NF-X1-type zinc finger protein NFXL1 (NFXL1), Homo sapiens [Q6ZNB6] (entries 1 to 210 of 421)

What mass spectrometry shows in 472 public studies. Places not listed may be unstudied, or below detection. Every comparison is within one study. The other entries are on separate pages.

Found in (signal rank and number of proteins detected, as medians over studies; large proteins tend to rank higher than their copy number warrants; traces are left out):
- colon cancer cells; no. 150 of 6100 (1 study)
- D283 Med cells; no. 860 of 9600 (1 study)
- SW48 cells; no. 560 of 3400 (1 study)
- urothelial cells; no. 850 of 7500 (1 study)
- urothelial cells (Homo sapiens with BK polyomavirus); no. 860 of 7500 (1 study)
- embryoid bodies; no. 950 of 7200 (1 study)
- RC-K8 cells; no. 1200 of 7800 (1 study)
- NUGC-4 cells; no. 640 of 2300 (1 study)
- SNU-C5 cells (Homo sapiens with Escherichia coli); no. 1400 of 9100 (1 study)
- monocyte-derived dendritic cells; no. 710 of 2100 (1 study)
- Merkel cell carcinoma xenograft tumor (Homo sapiens with Mus musculus); no. 1600 of 11000 (1 study)
- SNU-C5 cells; no. 1400 of 8000 (1 study)
- Hep3B2.1-7 cells; no. 1400 of 6600 (1 study)
- fibroblasts (Homo sapiens with Human betaherpesvirus 5); no. 1500 of 6900 (1 study)
- renal proximal tubular epithelial cells; no. 1600 of 7500 (1 study)
- OV231 cells; no. 1600 of 7200 (1 study)
- HT-1080 cells; no. 1800 of 8500 (2 studies, 1400 to 2100)
- JJN-3 cells; no. 1800 of 8400 (1 study)
- bone marrow plasma cells; no. 1400 of 4900 (2 studies, 1100 to 1700)
- THP-1 macrophages (Homo sapiens with Vaccinia virus); no. 1700 of 7200 (1 study)
- LS180 cells; no. 2100 of 11000 (1 study)
- 1321N1 cells; no. 2100 of 11000 (1 study)
- iPSC-derived neural cells; no. 1800 of 8300 (1 study)
- Ishikawa cells; no. 1700 of 6800 (1 study)
- SU.86.86 cells; no. 1800 of 7900 (1 study)
- JSQ-3 cells; no. 1200 of 3300 (1 study)
- renal proximal tubular epithelial cells (Homo sapiens with BK polyomavirus); no. 1800 of 7500 (1 study)
- NALM-6 cells; no. 2000 of 8100 (1 study)
- NCI-H660 cells; no. 2100 of 9500 (1 study)
- KBM-7 cells; no. 1900 of 7500 (1 study)
- HCCLM3 cells; no. 1700 of 5800 (1 study)
- MKN45 cells; no. 1100 of 2400 (1 study)
- NCI-H929 cells; no. 2100 of 8500 (1 study)
- SNU-423 cells; no. 1800 of 6600 (1 study)
- mesangial cells; no. 1900 of 6800 (1 study)
- OCI-Ly1 cells; no. 2000 of 7900 (1 study)
- HEK293T cells (Homo sapiens with Severe acute respiratory syndrome coronavirus 2); no. 1700 of 5200 (1 study)
- SW480 and SW620 cells; no. 1400 of 3700 (1 study)
- NCI-H1568 cells; no. 2000 of 7200 (1 study)
- N/TERT-1 keratinocytes; no. 2000 of 6900 (1 study)
- KM12 cells; no. 2000 of 6700 (1 study)
- SCC13 cells; no. 1600 of 4400 (1 study)
- Kasumi-1 cells; no. 1900 of 5900 (1 study)
- HPAC cells; no. 2000 of 6100 (1 study)
- foreskin fibroblasts; no. 2200 of 7200 (1 study)
- BT-20 cells; no. 2400 of 8100 (1 study)
- KM12L4a cells; no. 2000 of 5600 (1 study)
- kidney tubular epithelial cells; no. 2600 of 9200 (1 study)
- cultured breast cell line; no. 2200 of 6900 (1 study)
- articular chondrocytes; no. 2300 of 7200 (1 study)
- fibroblasts (Homo sapiens with human cytomegalovirus); no. 2200 of 6600 (1 study)
- A-498 cells; no. 2300 of 7400 (1 study)
- A549 cells (Homo sapiens with Influenza A virus); no. 2500 of 8600 (1 study)
- A673 cells; no. 2200 of 6300 (1 study)
- HaCaT cells (Homo sapiens with Human alphaherpesvirus 1); no. 2100 of 5800 (1 study)
- tumor; no. 2200 of 6200 (1 study)
- A549 cells (Homo sapiens with Simian adenovirus Y25 with Severe acute respiratory syndrome coronavirus 2); no. 2300 of 6400 (1 study)
- HK-2 cells (Homo sapiens with Severe acute respiratory syndrome coronavirus 2); no. 1900 of 4300 (1 study)
- LS174T cells; no. 2000 of 4700 (2 studies, 890 to 3000)
- iPSC-derived neuronal cells; no. 2500 of 7600 (1 study)
- Hs 578T cells; no. 2200 of 5800 (1 study)
- ovarian clear cell carcinoma cells; no. 2300 of 6100 (1 study)
- soleus muscle; no. 2200 of 5800 (1 study)
- SCC61 cells; no. 1700 of 3300 (1 study)
- HFFF-TERT fibroblasts (Homo sapiens with Human betaherpesvirus 5); no. 2500 of 7000 (2 studies, 1700 to 3200)
- HFFF-TERT fibroblasts (Homo sapiens with human cytomegalovirus); no. 2500 of 7300 (1 study)
- MelJuSo cells; no. 2400 of 6700 (1 study)
- pancreatic islets; no. 2000 of 4700 (1 study)
- luminal progenitor cells; no. 2300 of 5800 (1 study)
- skeletal muscle; no. 2100 of 5100 (1 study)
- HFE145 cells; no. 1500 of 2400 (1 study)
- proximal tubular epithelial cells; no. 2400 of 6400 (1 study)
- fibroblasts; no. 2600 of 7000 (2 studies, 1800 to 3300)
- Patu-T cells; no. 1600 of 2800 (1 study)
- RKO cells; no. 2400 of 5900 (7 studies, 1100 to 3700)
- 293T cells; no. 2700 of 7600 (1 study)
- 293T cells (Homo sapiens with Severe acute respiratory syndrome coronavirus 2); no. 2700 of 7600 (1 study)
- K029A cells; no. 2500 of 6600 (1 study)
- bladder cancer cell lines; no. 2200 of 4900 (1 study)
- AMO-1 cells; no. 2000 of 3900 (2 studies, 1500 to 2400)
- SKM-1 cells; no. 2400 of 6000 (1 study)
- SK-N-BE(2) cells (Homo sapiens with Human alphaherpesvirus 3); no. 2300 of 5600 (1 study)
- MEL202 R625G-DEG cells; no. 2800 of 7900 (1 study)
- stem cell-derived cerebral organoids; no. 2400 of 5600 (1 study)
- MRC-5 cells (Homo sapiens with Simian adenovirus Y25 with Severe acute respiratory syndrome coronavirus 2); no. 2500 of 5900 (1 study)
- SW620 cells; no. 2600 of 6700 (4 studies, 1000 to 4200)
- SEM cells; no. 2900 of 8100 (1 study)
- iPSC-derived cardiomyocytes; no. 3000 of 8600 (2 studies, 2700 to 3200)
- HFFF2 cells; no. 2600 of 6700 (1 study)
- mesenchymal stem cells; no. 2700 of 6900 (2 studies, 2200 to 3100)
- T-REx-293 cells; no. 3100 of 8900 (1 study)
- gastric cancer cell lines; no. 2800 of 7500 (1 study)
- SK-BR-3 cells; no. 2400 of 5600 (1 study)
- naive pluripotent stem cells; no. 2100 of 4300 (1 study)
- low-grade serous ovarian carcinoma cell lines; no. 2400 of 5500 (1 study)
- HUVEC-CS cells; no. 2500 of 5900 (1 study)
- GSC456 glioblastoma stem cells; no. 2800 of 7000 (1 study)
- MRC-5 cells; no. 2600 of 5900 (1 study)
- SW1463 cells; no. 3100 of 8600 (1 study)
- SW480 cells; no. 2800 of 6800 (4 studies, 1400 to 5900)
- T-ALL cells; no. 2900 of 7500 (1 study)
- HFFF2 cells (Homo sapiens with Human betaherpesvirus 5); no. 2800 of 6800 (1 study)
- THP-1 macrophages; no. 2700 of 6300 (2 studies, 1700 to 3600)
- WaGa cells (Homo sapiens with Merkel cell polyomavirus); no. 2100 of 4000 (1 study)
- LM2 cells; no. 2900 of 7400 (1 study)
- MDA-MB-231 cells; no. 2700 of 6400 (13 studies, middle half 2200 to 3100)
- HCT116 cells; no. 2600 of 5900 (26 studies, middle half 2000 to 3000)
- LP-1 cells; no. 3100 of 8100 (1 study)
- Huh7 cells (Homo sapiens with Severe acute respiratory syndrome coronavirus 2); no. 2600 of 5900 (2 studies, 2600 to 2700)
- lentoid bodies; no. 3200 of 8700 (1 study)
- HT-29 cells; no. 2900 of 7100 (6 studies, 1000 to 6200)
- PSN1 cells; no. 3300 of 8900 (1 study)
- SQ20B cells; no. 2000 of 3200 (1 study)
- hESC-derived organoids; no. 2900 of 7200 (1 study)
- Mast97 cells; no. 3300 of 8700 (1 study)
- prostate tumor orthograft (Homo sapiens with Mus musculus); no. 1900 of 3000 (1 study)
- MCF10A cells; no. 2900 of 6800 (4 studies, 2000 to 3900)
- MOLT-4 cells; no. 2600 of 5600 (2 studies, 1900 to 3400)
- Panc 10.05 cells; no. 2600 of 5500 (1 study)
- DLD-1 cells; no. 2500 of 5000 (4 studies, 600 to 3700)
- macrophages; no. 2200 of 3900 (1 study)
- iPSC-derived cortical neurons; no. 2400 of 4600 (1 study)
- MD55A3 cells; no. 3100 of 7700 (1 study)
- ARPE-19 cells; no. 3300 of 8300 (1 study)
- HEK293A cells; no. 2400 of 4400 (1 study)
- SK-OV-3 cells; no. 2300 of 3900 (1 study)
- 1BR3-hTERT cells; no. 3100 of 7400 (1 study)
- LNCaP AI cells; no. 3000 of 6700 (1 study)
- OV81.2 cells; no. 3100 of 7200 (1 study)
- SK-MEL-28 cells; no. 3800 of 11000 (1 study)
- HEK293 cells; no. 3000 of 6800 (31 studies, middle half 2100 to 3800)
- BT-474 cells; no. 2800 of 5600 (1 study)
- DAOY cells; no. 3100 of 7000 (1 study)
- HLE-B3 cells; no. 2500 of 4600 (1 study)
- valve interstitial cells; no. 3300 of 7600 (1 study)
- 92-1 cells; no. 2100 of 2900 (1 study)
- MCF7 and T47D cells; no. 3300 of 7400 (1 study)
- PEO1 cells; no. 3000 of 6300 (1 study)
- 22Rv1 cells; no. 3000 of 6000 (3 studies, 2500 to 4100)
- NLF cells; no. 2300 of 3600 (1 study)
- LM3 cells; no. 2800 of 5300 (1 study)
- HEK293T cells; no. 3100 of 6300 (27 studies, middle half 2200 to 4100)
- fibroblasts (Homo sapiens with Murine respirovirus); no. 3300 of 7300 (1 study)
- pancreatic cancer cells; no. 3100 of 6300 (3 studies, 2500 to 5000)
- TEX cells; no. 3200 of 6800 (1 study)
- trophectoderm-like cells; no. 3600 of 8600 (1 study)
- esophagus; no. 3100 of 6000 (1 study)
- Huh7 cells (Homo sapiens with MERS coronavirus); no. 3300 of 6900 (1 study)
- pancreas; no. 2600 of 4200 (2 studies, 1100 to 4000)
- H4 cells; no. 2800 of 5100 (1 study)
- OPM-2 cells; no. 3600 of 8100 (1 study)
- KYSE-270 cells; no. 3600 of 8300 (1 study)
- hTERT RPE-1 cells; no. 3400 of 7100 (1 study)
- iPSC-derived cardioids; no. 2700 of 4600 (1 study)
- cervical squamous cell carcinoma cells; no. 3200 of 6300 (1 study)
- ovarian tumor; no. 3400 of 7300 (3 studies, 1700 to 4200)
- Huh7 cells; no. 3400 of 7400 (9 studies, middle half 2500 to 3800)
- A375 cells; no. 3200 of 6400 (8 studies, middle half 3000 to 3800)
- BE(2)-C cells; no. 3500 of 7400 (1 study)
- QBI-293 cells; no. 3400 of 7000 (1 study)
- SUM159PT cells; no. 3200 of 6400 (2 studies, 3100 to 3400)
- RH36 cells; no. 2700 of 4300 (1 study)
- SK-N-BE(2) cells; no. 3300 of 6600 (2 studies, 2300 to 4300)
- SK-N-SH cells (Homo sapiens with Severe acute respiratory syndrome coronavirus 2); no. 2800 of 4600 (1 study)
- cancer cell lines; no. 3400 of 6900 (2 studies, 2200 to 4600)
- MDA-MB-231-LM2 cells; no. 3100 of 5600 (1 study)
- LS1034 cells; no. 3700 of 7900 (1 study)
- retinal pigment epithelium; no. 3500 of 7100 (1 study)
- AsPC-1 cells; no. 3400 of 6700 (1 study)
- HL-60 cells; no. 3100 of 5700 (1 study)
- embryonic stem cells; no. 3500 of 7200 (5 studies, 1600 to 4200)
- CD34+ hematopoietic stem/progenitor cells; no. 3500 of 7000 (1 study)
- neuroblastoma cells; no. 2600 of 3800 (1 study)
- SH-SY5Y cells; no. 3900 of 8600 (8 studies, middle half 3400 to 5000)
- U937 cells; no. 3500 of 6800 (2 studies, 3100 to 3800)
- testis; no. 3200 of 5700 (1 study)
- induced pluripotent stem cells; no. 3700 of 7800 (12 studies, middle half 2900 to 4300)
- mature monocyte-derived dendritic cells (Homo sapiens with human herpesvirus 2); no. 2600 of 3800 (1 study)
- MDA-MB-468 cells; no. 3800 of 8200 (2 studies, 3200 to 4400)
- OVCAR-3 cells; no. 4000 of 8700 (2 studies, 1900 to 6000)
- T47D cells; no. 3200 of 5600 (1 study)
- BT40 cells; no. 2900 of 4600 (1 study)
- Flp-In T-REx 293 cells; no. 3900 of 8300 (1 study)
- Caco-2 cells (Homo sapiens with Severe acute respiratory syndrome coronavirus 2); no. 3400 of 6100 (2 studies, 2500 to 4300)
- TIG-3 cells; no. 3500 of 6700 (1 study)
- glioblastoma cells; no. 4000 of 8700 (2 studies, 3400 to 4600)
- AC16 cells (Homo sapiens with Severe acute respiratory syndrome coronavirus 2); no. 2900 of 4400 (1 study)
- VCaP cells; no. 3700 of 7100 (1 study)
- neurons; no. 3300 of 5800 (1 study)
- HepG2 cells; no. 3900 of 7800 (11 studies, middle half 3000 to 4600)
- A549 cells; no. 3800 of 7400 (10 studies, middle half 2600 to 4700)
- neural stem cells; no. 4000 of 8400 (2 studies, 3700 to 4400)
- Ramos cells; no. 3600 of 6700 (2 studies, 3100 to 4100)
- prostate cancer cells; no. 3400 of 5800 (2 studies, 1000 to 5700)
- 143B cells; no. 3000 of 4500 (1 study)
- LNCaP cells; no. 3500 of 6300 (5 studies, 2400 to 4100)
- HaCaT cells; no. 3700 of 7100 (2 studies, 2200 to 5300)
- PC-3 cells; no. 4000 of 8300 (2 studies, 3900 to 4200)
- NB1 cells; no. 4100 of 8300 (2 studies, 1700 to 6500)
- OVCAR-8 cells; no. 3600 of 6300 (2 studies, 3400 to 3700)
- cultured cancer cells; no. 4100 of 8300 (1 study)
- MCF-7 cells; no. 4000 of 7800 (9 studies, middle half 2900 to 4200)
- patient-derived tumoroids; no. 3700 of 6600 (1 study)
- DU145 cells; no. 3600 of 6200 (2 studies, 2900 to 4200)
- neural progenitor cells; no. 3900 of 7300 (3 studies, 2500 to 5100)
- MAST109 cells; no. 4300 of 8700 (1 study)
- liver spheroids; no. 3600 of 5900 (1 study)
- Jurkat cells; no. 4000 of 7500 (7 studies, 1500 to 4500)
- MOLM-13 cells; no. 3600 of 5800 (1 study)
- midbrain organoids; no. 3700 of 6300 (1 study)